== Saccharomyces cerevisiae ATP-dependent RNA helicase MAK5 (MAK5) [P38112] ==

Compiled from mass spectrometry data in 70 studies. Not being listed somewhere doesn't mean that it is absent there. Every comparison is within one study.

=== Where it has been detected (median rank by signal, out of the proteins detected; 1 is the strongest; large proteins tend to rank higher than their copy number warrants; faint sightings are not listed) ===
* cultured cells  rank 1200 of 3400 (58 studies, middle half 1000 to 1500)

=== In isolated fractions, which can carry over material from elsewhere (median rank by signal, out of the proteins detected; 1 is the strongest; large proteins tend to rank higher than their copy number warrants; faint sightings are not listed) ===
* cultured cells, nucleus  rank 260 of 3400 (1 study)
* cultured cells, ribosomes  rank 260 of 1900 (1 study)
* cultured cells, 78,000 g pellet  rank 420 of 2800 (1 study)
* cultured cells, chromatin  rank 660 of 4300 (2 studies, 440 to 890)
* cultured cells, 24,000 g pellet  rank 690 of 3400 (1 study)
* cultured cells, insoluble fraction  rank 700 of 3000 (2 studies, 650 to 750)
* cultured cells, crude membranes  rank 750 of 3500 (1 study)
* cultured cells, 12,000 g pellet  rank 900 of 3600 (1 study)
* cultured cells, 6,000 g pellet  rank 1200 of 4000 (1 study)

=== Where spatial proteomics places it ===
* nucleus  yeast cells

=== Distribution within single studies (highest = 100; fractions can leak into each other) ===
* fractions of cultured cells: ER membranes, Rtn1 immunoisolation 100, crude membranes 71, carbonate-washed membranes 58, whole 38
* fractions of cultured cells: 78,000 g pellet 100, 24,000 g pellet 65, 12,000 g pellet 52, 6,000 g pellet 46, down to cytosol 25

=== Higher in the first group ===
* 2 h recovery vs YPE growth, wild type [Saccharomyces cerevisiae cells]: 1.9-fold (n=3)

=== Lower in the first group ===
* tunicamycin (4 h) vs untreated [wild-type Saccharomyces cerevisiae cells grown in SCD medium]: 1.8-fold (n=4)
* 46 °C for 30 min vs 25 °C [soluble fraction of Saccharomyces cerevisiae cultures]: quantified only in 25 °C (n=3)
* nitrogen limitation (C/N 30) vs carbon limitation [Saccharomyces cerevisiae chemostat cultures at dilution rate 0.2 per hour]: 1.5-fold (n=2)
* nitrogen limitation (C/N 50) vs carbon limitation [Saccharomyces cerevisiae chemostat cultures at dilution rate 0.2 per hour]: 1.7-fold (n=2)
* nitrogen limitation (C/N 115) vs carbon limitation [Saccharomyces cerevisiae chemostat cultures at dilution rate 0.2 per hour]: 1.7-fold (n=2)
* 37 °C for 60 min vs 25 °C, wild type [Saccharomyces cerevisiae cells]: 1.9-fold (n=3)
* 37 °C for 60 min vs 25 °C, Hsf1-depleted Msn2/4-deleted cells [Saccharomyces cerevisiae cells]: 2.8-fold (n=3)
* desiccated and rehydrated soluble fraction vs total lysate [clarified lysate of Saccharomyces cerevisiae BY4742 cells from log-phase culture]: 1.7-fold (n=3)
* 8 mM DTT (2 h) vs untreated [whole-cell homogenate of Saccharomyces cerevisiae (strain SSY122) cells grown in SCD medium]: 1.5-fold (n=3)
* 2 ug/ml tunicamycin (3 h) vs untreated [whole-cell homogenate of Saccharomyces cerevisiae (strain SSY122) cells grown in SCD medium]: 1.8-fold (n=3)
* ethanol vs glucose as carbon source, wild type [Saccharomyces cerevisiae cells]: 2.6-fold (n=4)

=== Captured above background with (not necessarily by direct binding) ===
* Sgo1-6His-3Flag pull-down vs untagged control [affinity purifications of Sgo1-6His-3Flag from Saccharomyces cerevisiae cells arrested in benomyl vs affinity purifications from Saccharomyces cerevisiae cells arrested in benomyl]: 6.1-fold (n=3)
* Myc-tagged N-terminal deletion Stm1 pull-down vs control pull-down [anti-Myc pull-downs from Saccharomyces cerevisiae cells]: quantified only in Stm1 deltaN (n=3)
* Prp43-TAP pull-down vs untagged control pull-down [TAP pull-downs from Saccharomyces cerevisiae BY4741 cells grown in YPD]: 5.2-fold (n=4)
* Pwp2-GFP pull-down vs GFP alone, both with empty vector [GFP-Trap pull-downs from baker's yeast cells]: 3.3-fold (n=4)
* Pwp2-GFP pull-down vs GFP alone, both with b2-DHFR clogger induced [GFP-Trap pull-downs from baker's yeast cells]: 2.1-fold (n=4)
* Utp18-GFP pull-down vs GFP alone, both with empty vector [GFP-Trap pull-downs from baker's yeast cells]: 2.6-fold (n=4)

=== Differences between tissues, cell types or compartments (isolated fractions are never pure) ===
* pellet vs supernatant fraction, unstressed [high-speed sedimentation fractions of cross-linked lysate of Saccharomyces cerevisiae cells expressing Myc-tagged Tpk3]: 7-fold higher (n=3)

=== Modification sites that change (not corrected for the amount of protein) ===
* S678 phosphorylation (P38112): heat shock vs exponential growth, both untreated [Saccharomyces cerevisiae cells grown in SD medium]: 2.6-fold higher (n=3)
* S678 phosphorylation (P38112): starvation vs exponential growth [Saccharomyces cerevisiae BY4741 cells]: 3.3-fold lower (n=2)